Rbfox3 (RNA binding protein fox-1 homolog 3), Rattus norvegicus [D4A2H6]

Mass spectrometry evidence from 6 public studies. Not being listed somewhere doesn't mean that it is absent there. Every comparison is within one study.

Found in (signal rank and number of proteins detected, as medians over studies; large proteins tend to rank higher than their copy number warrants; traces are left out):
frontal cortex | #2300 of 4800 (1 study)
hippocampus | #3000 of 8000 (3 studies, 2500 to 3600)
cerebellum molecular layer | #2900 of 5100 (1 study)
medial amygdala | #2800 of 4500 (1 study)